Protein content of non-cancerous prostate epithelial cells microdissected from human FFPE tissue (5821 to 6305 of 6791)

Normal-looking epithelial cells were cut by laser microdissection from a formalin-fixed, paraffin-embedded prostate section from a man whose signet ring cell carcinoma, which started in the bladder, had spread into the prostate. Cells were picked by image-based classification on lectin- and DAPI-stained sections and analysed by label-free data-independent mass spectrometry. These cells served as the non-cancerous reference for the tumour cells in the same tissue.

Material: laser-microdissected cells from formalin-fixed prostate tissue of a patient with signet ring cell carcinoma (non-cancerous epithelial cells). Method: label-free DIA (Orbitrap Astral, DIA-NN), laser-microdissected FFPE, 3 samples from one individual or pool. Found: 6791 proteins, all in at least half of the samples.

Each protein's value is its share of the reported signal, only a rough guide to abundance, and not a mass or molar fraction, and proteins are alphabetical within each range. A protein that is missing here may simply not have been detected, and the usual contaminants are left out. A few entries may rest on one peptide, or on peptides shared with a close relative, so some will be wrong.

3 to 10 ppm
Gene	Protein name
AATF	Protein AATF
ABHD17C	Alpha/beta hydrolase domain-containing protein 17C
ABI3	ABI gene family member 3
ACD	Adrenocortical dysplasia protein homolog
ACP5	Tartrate-resistant acid phosphatase type 5
ACSS3	Acyl-CoA synthetase short-chain family member 3, mitochondrial
ACTR5	Actin-related protein 5
ADARB1	Double-stranded RNA-specific editase 1
ADSS1	Adenylosuccinate synthetase isozyme 1
AFF4	AF4/FMR2 family member 4
AFG2B	ATPase family gene 2 protein homolog B
ALDH3B2	Aldehyde dehydrogenase family 3 member B2
ALKBH3	Alpha-ketoglutarate-dependent dioxygenase alkB homolog 3
AMD1	S-adenosylmethionine decarboxylase proenzyme
ANAPC1	Anaphase-promoting complex subunit 1
ANAPC4	Anaphase-promoting complex subunit 4
ANKLE2	Ankyrin repeat and LEM domain-containing protein 2
ANKRD13D	Ankyrin repeat domain-containing protein 13D
AP5B1	AP-5 complex subunit beta-1
AP5S1	AP-5 complex subunit sigma-1
AP5Z1	AP-5 complex subunit zeta-1
APBB1IP	Amyloid beta A4 precursor protein-binding family B member 1-interacting protein
APCDD1	Protein APCDD1
ARHGEF10	Rho guanine nucleotide exchange factor 10
ARL2BP	ADP-ribosylation factor-like protein 2-binding protein
ARL6	ADP-ribosylation factor-like protein 6
ASTN2	Astrotactin-2
ATG12	Ubiquitin-like protein ATG12
ATG9A	Autophagy-related protein 9A
ATP11A	Phospholipid-transporting ATPase IH
ATP13A3	Polyamine-transporting ATPase 13A3
ATP2B4	Plasma membrane calcium-transporting ATPase 4
ATR	Serine/threonine-protein kinase ATR
BAK1	Bcl-2 homologous antagonist/killer
BCAS3	BCAS3 microtubule associated cell migration factor
BCL2	Apoptosis regulator Bcl-2
BCL2L11	Bcl-2-like protein 11
BECN1	Beclin-1
BIRC2	Baculoviral IAP repeat-containing protein 2
BLTP2	Bridge-like lipid transfer protein family member 2
BLTP3A	Bridge-like lipid transfer protein family member 3A
BRMS1	Breast cancer metastasis-suppressor 1
C2	Complement C2
C2CD2L	Phospholipid transfer protein C2CD2L
C5orf22	UPF0489 protein C5orf22
C6orf47	Uncharacterized protein C6orf47
C8B	Complement component C8 beta chain
C9orf72	Guanine nucleotide exchange factor C9orf72
CA5B	Carbonic anhydrase 5B, mitochondrial
CACNA2D1	Voltage-dependent calcium channel subunit alpha-2/delta-1
CALCOCO1	Calcium-binding and coiled-coil domain-containing protein 1
CAMLG	Guided entry of tail-anchored proteins factor CAMLG
CASP9	Caspase-9
CCDC85C	Coiled-coil domain-containing protein 85C
CCDC97	Coiled-coil domain-containing protein 97
CCNDBP1	Cyclin-D1-binding protein 1
CD109	CD109 antigen
CD58	Lymphocyte function-associated antigen 3
CDC123	Translation initiation factor eIF2 assembly protein
CDKAL1	Threonylcarbamoyladenosine tRNA methylthiotransferase
CDKN2AIPNL	CDKN2AIP N-terminal-like protein
CEP57	Centrosomal protein of 57 kDa
CFAP36	Cilia- and flagella-associated protein 36
CFAP47	Cilia- and flagella-associated protein 47
CHEK1	Serine/threonine-protein kinase Chk1
CHST11	Carbohydrate sulfotransferase 11
CLDN2	Claudin-2
CLDN7	Claudin-7
CNST	Consortin
CNTN1	Contactin-1
COA7	Cytochrome c oxidase assembly factor 7
COCH	Cochlin
COL28A1	Collagen alpha-1(XXVIII) chain
COL2A1	Collagen alpha-1(II) chain
COPZ2	Coatomer subunit zeta-2
CRADD	Death domain-containing protein CRADD
CRTC1	CREB-regulated transcription coactivator 1
CRTC2	CREB-regulated transcription coactivator 2
CRYBG3	Very large A-kinase anchor protein
CSMD1	CUB and sushi domain-containing protein 1
CSPG4	Chondroitin sulfate proteoglycan 4
CTTNBP2NL	CTTNBP2 N-terminal-like protein
CUL9	Cullin-9
CUSTOS	Protein CUSTOS
CWH43	PGAP2-interacting protein
CYFIP2	Cytoplasmic FMR1-interacting protein 2
CYGB	Cytoglobin
CYLD	Ubiquitin carboxyl-terminal hydrolase CYLD
CYP2C18	Cytochrome P450 2C18
CYRIA	CYFIP-related Rac1 interactor A
DAAM2	Disheveled-associated activator of morphogenesis 2
DCP1B	mRNA-decapping enzyme 1B
DDX52	Probable ATP-dependent RNA helicase DDX52
DENND4B	DENN domain-containing protein 4B
DHX33	ATP-dependent RNA helicase DHX33
DIS3L2	DIS3-like exonuclease 2
DLGAP1	Disks large-associated protein 1
DMAC1	Distal membrane-arm assembly complex protein 1
DNAH5	Dynein axonemal heavy chain 5
DNAJB9	DnaJ homolog subfamily B member 9
DNAJC21	DnaJ homolog subfamily C member 21
DNAJC25	DnaJ homolog subfamily C member 25
DNAJC30	DnaJ homolog subfamily C member 30, mitochondrial
DPCD	Protein DPCD
DTNBP1	Dysbindin
E2F2	Transcription factor E2F2
ECSIT	Evolutionarily conserved signaling intermediate in Toll pathway, mitochondrial
EDEM2	ER degradation-enhancing alpha-mannosidase-like protein 2
EED	Polycomb protein EED
EIF4EBP2	Eukaryotic translation initiation factor 4E-binding protein 2
ELP6	Elongator complex protein 6
EMC10	ER membrane protein complex subunit 10
EPG5	Ectopic P granules protein 5 homolog
ERBB4	Receptor tyrosine-protein kinase erbB-4
ERCC3	General transcription and DNA repair factor IIH helicase/translocase subunit XPB
ERCC4	DNA repair endonuclease XPF
ERF	ETS domain-containing transcription factor ERF
ESPN	Espin
EVA1A	Protein eva-1 homolog A
EVL	Ena/VASP-like protein
EYA3	Protein phosphatase EYA3
FAM117B	Protein FAM117B
FAM168A	Protein FAM168A
FAM210B	Protein FAM210B, mitochondrial
FAM234A	Protein FAM234A
FAR1	Fatty acyl-CoA reductase 1
FBXW11	F-box/WD repeat-containing protein 11
FCHSD1	F-BAR and double SH3 domains protein 1
FES	Tyrosine-protein kinase Fes/Fps
FLCN	Folliculin
FMNL2	Formin-like protein 2
FNBP1	Formin-binding protein 1
FNDC3B	Fibronectin type III domain-containing protein 3B
FOXA1	Hepatocyte nuclear factor 3-alpha
FOXK2	Forkhead box protein K2
FPGS	Folylpolyglutamate synthase, mitochondrial
FUT11	GDP-fucose protein O-fucosyltransferase 4
GALNT4	Polypeptide N-acetylgalactosaminyltransferase 4
GAS6	Growth arrest-specific protein 6
GASK1B	Golgi-associated kinase 1B
GDPGP1	GDP-D-glucose phosphorylase 1
GFER	FAD-linked sulfhydryl oxidase ALR
GID8	Glucose-induced degradation protein 8 homolog
GIMAP1	GTPase IMAP family member 1
GK5	Glycerol kinase 5
GNA15	Guanine nucleotide-binding protein subunit alpha-15
GNG4	Guanine nucleotide-binding protein G(I)/G(S)/G(O) subunit gamma-4
GNL2	Nucleolar GTP-binding protein 2
GPATCH4	G patch domain-containing protein 4
GPX7	Glutathione peroxidase 7
GRAMD1C	Protein Aster-C
GRAMD2B	GRAM domain-containing protein 2B
GUCY1A1	Guanylate cyclase soluble subunit alpha-1
HACE1	E3 ubiquitin-protein ligase HACE1
HDAC7	Histone deacetylase 7
HEATR6	HEAT repeat-containing protein 6
HEMK2	Methyltransferase HEMK2
HEXD	Hexosaminidase D
HIKESHI	Protein Hikeshi
HLA-DPA1	HLA class II histocompatibility antigen, DP alpha 1 chain
HOOK3	Protein Hook homolog 3
HPS6	BLOC-2 complex member HPS6
HYCC1	Hyccin
HYPK	Huntingtin-interacting protein K
ICMT	Protein-S-isoprenylcysteine O-methyltransferase
IFT122	Intraflagellar transport protein 122 homolog
IFT140	Intraflagellar transport protein 140 homolog
IFT56	Intraflagellar transport protein 56
IFT74	Intraflagellar transport protein 74 homolog
IGFALS	Insulin-like growth factor-binding protein complex acid labile subunit
IGKV1-17	Immunoglobulin kappa variable 1-17
IGKV1-6/IGKV1-12/IGKV1-39/…	Immunoglobulin kappa variable 1-6
IGKV1D-33/IGKV1-33	Immunoglobulin kappa variable 1D-33
IGLV8-61	Immunoglobulin lambda variable 8-61
ILDR1	Immunoglobulin-like domain-containing receptor 1
IPO13	Importin-13
ISCA1	Iron-sulfur cluster assembly 1 homolog, mitochondrial
ITGB2	Integrin beta-2
JADE2	E3 ubiquitin-protein ligase Jade-2
JAK1	Tyrosine-protein kinase JAK1
KAT2A	Histone acetyltransferase KAT2A
KAT7	Histone acetyltransferase KAT7
KBTBD4	Kelch repeat and BTB domain-containing protein 4
KCTD18	BTB/POZ domain-containing protein KCTD18
KDF1	Keratinocyte differentiation factor 1
KDM4A	Lysine-specific demethylase 4A
KIAA1210	Acrosomal protein KIAA1210
KIF3B	Kinesin-like protein KIF3B
KIFAP3	Kinesin-associated protein 3
KLF13	Krueppel-like factor 13
KLHL36	Kelch-like protein 36
KLHL42	Kelch-like protein 42
KLHL9/KLHL13	Kelch-like protein 9
KLK11	Kallikrein-11
KLKB1	Plasma kallikrein
KRIT1	Krev interaction trapped protein 1
KSR1	Kinase suppressor of Ras 1
L1RE1	LINE-1 retrotransposable element ORF1 protein
LAMA2	Laminin subunit alpha-2
LARP1B	La-related protein 1B
LGMN	Legumain
LIG4	DNA ligase 4
LIMK2	LIM domain kinase 2
LMBR1L/LMBR1	Protein LMBR1L
LRCH3	DISP complex protein LRCH3
LRRC63	Leucine-rich repeat-containing protein 63
LRWD1	Leucine-rich repeat and WD repeat-containing protein 1
LYAR	Cell growth-regulating nucleolar protein
MAK16	Protein MAK16 homolog
MAOB	Amine oxidase [flavin-containing] B
MAP2K7	Dual specificity mitogen-activated protein kinase kinase 7
MAP4K2	Mitogen-activated protein kinase kinase kinase kinase 2
MAP4K3	Mitogen-activated protein kinase kinase kinase kinase 3
MBD3	Methyl-CpG-binding domain protein 3
MBTD1	MBT domain-containing protein 1
MCM6	DNA replication licensing factor MCM6
MCM7	DNA replication licensing factor MCM7
MCTP2	Multiple C2 and transmembrane domain-containing protein 2
ME3	NADP-dependent malic enzyme, mitochondrial
MEAK7	MTOR-associated protein MEAK7
MED1	Mediator of RNA polymerase II transcription subunit 1
MED30	Mediator of RNA polymerase II transcription subunit 30
MED8	Mediator of RNA polymerase II transcription subunit 8
MELTF	Melanotransferrin
MERTK	Tyrosine-protein kinase Mer
MFSD1	Lysosomal dipeptide transporter MFSD1
MFSD9	Major facilitator superfamily domain-containing protein 9
MGAT5	Alpha-1,6-mannosylglycoprotein 6-beta-N-acetylglucosaminyltransferase A
MGME1	Mitochondrial genome maintenance exonuclease 1
MICU1	Calcium uptake protein 1, mitochondrial
MIS12	Protein MIS12 homolog
MKRN2	E3 ubiquitin-protein ligase makorin-2
MKRN3/MKRN1	E3 ubiquitin-protein ligase makorin-3
MMP2	72 kDa type IV collagenase
MMP24OS	Protein MMP24OS
MOB4	MOB-like protein phocein
MON1B	Vacuolar fusion protein MON1 homolog B
MOXD1	DBH-like monooxygenase protein 1
MRFAP1	MORF4 family-associated protein 1
MRM1	rRNA methyltransferase 1, mitochondrial
MRPL33	Large ribosomal subunit protein bL33m
MRPL52	Large ribosomal subunit protein mL52
MTCL1	Microtubule cross-linking factor 1
MTNAP1	Mitochondrial nucleoid-associated protein 1
MTUS1	Microtubule-associated tumor suppressor 1
MUC12	Mucin-12
NAA30	N-alpha-acetyltransferase 30
NAP1L5	Nucleosome assembly protein 1-like 5
NARF	Nuclear prelamin A recognition factor
NBEAL1	Neurobeachin-like protein 1
NCAPD3	Condensin-2 complex subunit D3
NCF4	Neutrophil cytosol factor 4
NCOA6	Nuclear receptor coactivator 6
NDUFAF1	Complex I intermediate-associated protein 30, mitochondrial
NDUFAF5	Arginine-hydroxylase NDUFAF5, mitochondrial
NEBL	Nebulette
NEDD4	E3 ubiquitin-protein ligase NEDD4
NEK1	Serine/threonine-protein kinase Nek1
NEXN	Nexilin
NFKBIE	NF-kappa-B inhibitor epsilon
NKIRAS1	NF-kappa-B inhibitor-interacting Ras-like protein 1
NKTR	NK-tumor recognition protein
NMNAT3	Nicotinamide/nicotinic acid mononucleotide adenylyltransferase 3
NOMO1	BOS complex subunit NOMO1
NPC1	NPC intracellular cholesterol transporter 1
NPRL3	GATOR1 complex protein NPRL3
NR4A1	Nuclear receptor subfamily 4immunitygroup A member 1
NSA2	Ribosome biogenesis protein NSA2 homolog
NSRP1	Nuclear speckle splicing regulatory protein 1
OCC1	Overexpressed in colon carcinoma 1 protein
OCIAD2	OCIA domain-containing protein 2
ODF2	Outer dense fiber protein 2
OSBPL1A	Oxysterol-binding protein-related protein 1
OSBPL5	Oxysterol-binding protein-related protein 5
OTUD7B	OTU domain-containing protein 7B
OVCA2	Esterase OVCA2
OXLD1	Oxidoreductase-like domain-containing protein 1
P3H1	Prolyl 3-hydroxylase 1
P3H2	Prolyl 3-hydroxylase 2
PADI3	Protein-arginine deiminase type-3
PAN3	PAN2-PAN3 deadenylation complex subunit PAN3
PANK2	Pantothenate kinase 2, mitochondrial
PCNT	Pericentrin
PCOLCE	Procollagen C-endopeptidase enhancer 1
PDCD2	Programmed cell death protein 2
PDE11A	Dual 3',5'-cyclic-AMP and -GMP phosphodiesterase 11A
PECAM1	Platelet endothelial cell adhesion molecule
PEX13	Peroxisomal membrane protein PEX13
PFKFB3	6-phosphofructo-2-kinase/fructose-2,6-bisphosphatase 3
PFKFB4	6-phosphofructo-2-kinase/fructose-2,6-bisphosphatase 4
PGLYRP2	N-acetylmuramoyl-L-alanine amidase
PGS1	CDP-diacylglycerol--glycerol-3-phosphate 3-phosphatidyltransferase, mitochondrial
PHACTR4	Phosphatase and actin regulator 4
PHF3	PHD finger protein 3
PHLDB1	Pleckstrin homology-like domain family B member 1
PHLDB3	Pleckstrin homology-like domain family B member 3
PIGM	GPI alpha-1,4-mannosyltransferase I, catalytic subunit
PIGQ	Phosphatidylinositol N-acetylglucosaminyltransferase subunit Q
PIGR	Polymeric immunoglobulin receptor
PIK3AP1	Phosphoinositide 3-kinase adapter protein 1
PIK3CB	Phosphatidylinositol 4,5-bisphosphate 3-kinase catalytic subunit beta isoform
PIK3IP1	Phosphoinositide-3-kinase-interacting protein 1
PIP4K2B	Phosphatidylinositol 5-phosphate 4-kinase type-2 beta
PLBD1	Phospholipase B-like 1
PLCB4	1-phosphatidylinositol 4,5-bisphosphate phosphodiesterase beta-4
PLCG2	1-phosphatidylinositol 4,5-bisphosphate phosphodiesterase gamma-2
PLIN2	Perilipin-2
PLOD2	Procollagen-lysine,2-oxoglutarate 5-dioxygenase 2
PLXNB1	Plexin-B1
PNPLA4	Patatin-like phospholipase domain-containing protein 4
POLD2	DNA polymerase delta subunit 2
POLG2	DNA polymerase subunit gamma-2
PPCDC	Phosphopantothenoylcysteine decarboxylase
PPP1R18	Phostensin
PPP2R5B	Serine/threonine-protein phosphatase 2A 56 kDa regulatory subunit beta isoform
PRCC	Proline-rich protein PRCC
PRDM10	PR domain zinc finger protein 10
PRIM1	DNA primase small subunit
PRKAG2	5'-AMP-activated protein kinase subunit gamma-2
PRKG1	cGMP-dependent protein kinase 1
PRR12	Proline-rich protein 12
PRSS8	Prostasin
PSD4	PH and SEC7 domain-containing protein 4
PSEN1	Presenilin-1
PTAR1	Protein prenyltransferase alpha subunit repeat-containing protein 1
PTPN12	Tyrosine-protein phosphatase non-receptor type 12
PTPN3	Tyrosine-protein phosphatase non-receptor type 3
PUSL1	tRNA pseudouridine synthase-like 1
PVR	Poliovirus receptor
PXYLP1	2-phosphoxylose phosphatase 1
PYGO2	Pygopus homolog 2
R3HCC1	R3H and coiled-coil domain-containing protein 1
R3HDM2	R3H domain-containing protein 2
RAB2B	Ras-related protein Rab-2B
RAB3A	Ras-related protein Rab-3A
RAC2	Ras-related C3 botulinum toxin substrate 2
RANBP9	Ran-binding protein 9
RAPGEF6	Rap guanine nucleotide exchange factor 6
RBL2	Retinoblastoma-like protein 2
RBM23	Probable RNA-binding protein 23
RBMX2	RNA-binding motif protein, X-linked 2
RCAN3	Calcipressin-3
RCC1L	RCC1-like G exchanging factor-like protein
RCCD1	RCC1 domain-containing protein 1
RDH10	Retinol dehydrogenase 10
RETREG2	Reticulophagy regulator 2
REXO4	RNA exonuclease 4
RFFL	E3 ubiquitin-protein ligase rififylin
RHBDF1	Inactive rhomboid protein 1
RIMOC1	RAB7A-interacting MON1-CCZ1 complex subunit 1
RMND1	Required for meiotic nuclear division protein 1 homolog
RNF214	RING finger protein 214
RNGTT	mRNA-capping enzyme
RPF1	Ribosome production factor 1
RPS6KA4	Ribosomal protein S6 kinase alpha-4
RPUSD2	Pseudouridylate synthase RPUSD2
RPUSD3	Mitochondrial mRNA pseudouridine synthase RPUSD3
RRM1	Ribonucleoside-diphosphate reductase large subunit
RRP7A	Ribosomal RNA-processing protein 7 homolog A
RSL24D1	Probable ribosome biogenesis protein RLP24
SAMD9	Sterile alpha motif domain-containing protein 9
SATB2	DNA-binding protein SATB2
SBF2	Myotubularin-related protein 13
SCARB1	Scavenger receptor class B member 1
SCGN	Secretagogin
SDC4	Syndecan-4
SDHAF4	Succinate dehydrogenase assembly factor 4, mitochondrial
SDK2	Protein sidekick-2
SECISBP2L	Selenocysteine insertion sequence-binding protein 2-like
SERPINB8	Serpin B8
SESN1	Sestrin-1
SF3B5	Splicing factor 3B subunit 5
SFSWAP	Splicing factor, suppressor of white-apricot homolog
SH2B1	SH2B adapter protein 1
SH3RF1	E3 ubiquitin-protein ligase SH3RF1
SHROOM2	Protein Shroom2
SLC25A17	Peroxisomal membrane protein PMP34
SLC25A40	Mitochondrial glutathione transporter SLC25A40
SLC4A2	Anion exchange protein 2
SLX9	Ribosome biogenesis protein SLX9 homolog
SMAD9	Mothers against decapentaplegic homolog 9
SMARCAD1	SWI/SNF-related matrix-associated actin-dependent regulator of chromatin subfamily A containing DEAD/H box 1
SMARCAL1	SWI/SNF-related matrix-associated actin-dependent regulator of chromatin subfamily A-like protein 1
SMC5	Structural maintenance of chromosomes protein 5
SMG8	Nonsense-mediated mRNA decay factor SMG8
SMIM1	Small integral membrane protein 1
SNCA	Alpha-synuclein
SNTA1	Alpha-1-syntrophin
SNX11	Sorting nexin-11
SNX13	Sorting nexin-13
SNX30	Sorting nexin-30
SNX7	Sorting nexin-7
SP2	Transcription factor Sp2
SPG11	Spatacsin
SPHK2	Sphingosine kinase 2
SPOCK3	Testican-3
SPPL2B	Signal peptide peptidase-like 2B
SRFBP1	Serum response factor-binding protein 1
SRPK1	SRSF protein kinase 1
SRXN1	Sulfiredoxin-1
SSU72	RNA polymerase II subunit A C-terminal domain phosphatase SSU72
ST6GALNAC4	Alpha-N-acetyl-neuraminyl-2,3-beta-galactosyl-1,3-N-acetyl-galactosaminide alpha-2,6-sialyltransferase
ST7	Suppressor of tumorigenicity 7 protein
STAB1	Stabilin-1
STARD5	StAR-related lipid transfer protein 5
STARD9	StAR-related lipid transfer protein 9
STK33	Serine/threonine-protein kinase 33
STX10	Syntaxin-10
SUMF1	Formylglycine-generating enzyme
SUSD2	Sushi domain-containing protein 2
SYBU	Syntabulin
SYTL3	Synaptotagmin-like protein 3
TAB2	TGF-beta-activated kinase 1 and MAP3K7-binding protein 2
TAF4	Transcription initiation factor TFIID subunit 4
TAOK2	Serine/threonine-protein kinase TAO2
TATDN3	Deoxyribonuclease TATDN3
TBC1D2B	TBC1 domain family member 2B
TCF20	Transcription factor 20
TENT2	Poly(A) RNA polymerase GLD2
TENT5A	Terminal nucleotidyltransferase 5A
TEX2	Testis-expressed protein 2
TEX30	Testis-expressed protein 30
TFE3	Transcription factor E3
TGFB1	Transforming growth factor beta-1 proprotein
TIMM23	Mitochondrial import inner membrane translocase subunit Tim23
TMEM126B	Complex I assembly factor TMEM126B, mitochondrial
TMEM131	Transmembrane protein 131
TMEM177	Transmembrane protein 177
TMEM181	Transmembrane protein 181
TMEM276	Transmembrane protein 276
TMEM41A	Transmembrane protein 41A
TMEM59	Transmembrane protein 59
TOE1	Target of EGR1 protein 1
TPRG1L	Tumor protein p63-regulated gene 1-like protein
TRAF2	TNF receptor-associated factor 2
TRIM14	Tripartite motif-containing protein 14
TRIT1	tRNA dimethylallyltransferase
TSC22D3	TSC22 domain family protein 3
TTC39B	Tetratricopeptide repeat protein 39B
TTC9	Tetratricopeptide repeat protein 9A
TULP1	Tubby-related protein 1
TXLNG	Gamma-taxilin
TXNDC11	Thioredoxin domain-containing protein 11
TXNDC15	Thioredoxin domain-containing protein 15
TXNDC9	Thioredoxin domain-containing protein 9
TXNIP	Thioredoxin-interacting protein
UBE2A	Ubiquitin-conjugating enzyme E2 A
UBFD1	Ubiquitin domain-containing protein UBFD1
UGT1A6	UDP-glucuronosyltransferase 1A6
UMAD1	UBAP1-MVB12-associated (UMA)-domain containing protein 1
UNC5B	Netrin receptor UNC5B
UXT	Protein UXT
VARS2	Valine--tRNA ligase, mitochondrial
VASN	Vasorin
VAV1	Proto-oncogene vav
VIP	VIP peptides
VMP1	Vacuole membrane protein 1
VPS13B	Intermembrane lipid transfer protein VPS13B
VPS37B	Vacuolar protein sorting-associated protein 37B
VPS54	Vacuolar protein sorting-associated protein 54
VRK3	Serine/threonine-protein kinase VRK3
VWF	von Willebrand factor
WDFY3	WD repeat and FYVE domain-containing protein 3
WDR26	WD repeat-containing protein 26
WDR45	WD repeat domain phosphoinositide-interacting protein 4
XPO6	Exportin-6
XYLB	Xylulose kinase
YEATS2	YEATS domain-containing protein 2
YIPF5	Protein YIPF5
YTHDF1	YTH domain-containing family protein 1
ZBED1	E3 SUMO-protein ligase ZBED1
ZBTB4	Zinc finger and BTB domain-containing protein 4
ZBTB8OS	Protein archease
ZCCHC17	Zinc finger CCHC domain-containing protein 17
ZDHHC6	Palmitoyltransferase ZDHHC6
ZFAND6	AN1-type zinc finger protein 6
ZFHX3	Zinc finger homeobox protein 3
ZFY/ZFX	Zinc finger Y-chromosomal protein
ZKSCAN1	Zinc finger protein with KRAB and SCAN domains 1
ZNF318	Zinc finger protein 318
ZNF451	E3 SUMO-protein ligase ZNF451
ZNF706	Zinc finger protein 706
ZNG1B/ZNG1A	Zinc-regulated GTPase metalloprotein activator 1B
ZNHIT2	Zinc finger HIT domain-containing protein 2
ZRANB3	DNA annealing helicase and endonuclease ZRANB3